Tgif1 (Homeobox protein TGIF1), Mus musculus

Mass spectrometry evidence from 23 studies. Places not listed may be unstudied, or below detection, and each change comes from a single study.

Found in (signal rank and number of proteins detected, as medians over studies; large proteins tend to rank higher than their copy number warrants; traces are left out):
- embryonic stem cells — no. 3300 of 6400 (9 studies, middle half 2700 to 4400)
- mIMCD3 cells — no. 3500 of 5400 (1 study)
- pancreatic cancer organoids — no. 3400 of 5100 (1 study)
- embryonic fibroblasts — no. 4400 of 7300 (2 studies, 2700 to 6100)
- pluripotent stem cells — no. 4600 of 7000 (1 study)
- posterior presomitic mesoderm — no. 5000 of 7800 (1 study)
- hepatoma cells — no. 5300 of 8600 (1 study)
- anterior presomitic mesoderm — no. 5200 of 7800 (1 study)
- somites — no. 5300 of 7800 (1 study)

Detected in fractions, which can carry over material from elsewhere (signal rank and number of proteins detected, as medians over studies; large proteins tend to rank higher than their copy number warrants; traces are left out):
- embryonic stem cells, chromatin — no. 1500 of 7900 (1 study)
- embryonic stem cells, nucleus — no. 1700 of 6700 (1 study)

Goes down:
- mouse embryonic fibroblasts with non-phosphorylatable eIF2α (S51A, A/A) | 200 nM halofuginone (5 h) vs untreated, in eIF2α A/A cells | 1.9-fold (n=2)
- mouse embryonic stem cell-derived gastruloids | 96 h vs 0 h | quantified only in 0 h (n=3)
- quiescent primary lung fibroblasts from mice, grown to confluence in culture | 32 °C vs 37 °C, both in 350 mOsm/l medium | 1.4-fold (n=2)

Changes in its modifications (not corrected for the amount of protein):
- S157 and/or S162 phosphorylation (P70284): mouse 3T3-L1 adipocytes differentiated in culture | chronic insulin vs untreated, both insulin-stimulated | 1.6-fold higher (n=4)
- S157 and/or S162 phosphorylation (P70284): mouse 3T3-L1 adipocytes differentiated in culture | TNF vs untreated, both insulin-stimulated | 2.2-fold higher (n=4)
- S157 and/or S162 phosphorylation (P70284): mouse 3T3-L1 adipocytes differentiated in culture | TNF vs untreated, both unstimulated | 2.6-fold higher (n=4)
- S157 and/or S162 phosphorylation (P70284): mouse Ba/F3 pro-B cells expressing JAK2 | JAK2 V617F vs wild-type JAK2, both untreated | 1.5-fold lower (n=4)
- S157 and/or S162 phosphorylation (P70284): mouse Ba/F3 pro-B cells expressing JAK2 | ruxolitinib and EPO vs EPO alone, wild-type JAK2 | 1.7-fold higher (n=4)
- S157 and/or S162 phosphorylation (P70284): mouse embryonic stem cells grown in SILAC medium | etoposide (0.5 µM, 4 h) vs untreated | 1.6-fold lower (n=2)
- T235 and/or T239 phosphorylation (P70284): mouse embryonic stem cells (E14TG2a) differentiated towards epiblast-like cells | 30 min of epiblast-like cell induction vs untreated | 4.8-fold higher (n=4)
- T235 and/or T239 phosphorylation (P70284): mouse embryonic stem cells (E14TG2a) differentiated towards epiblast-like cells | 1 h of epiblast-like cell induction vs untreated | 4.4-fold higher (n=4)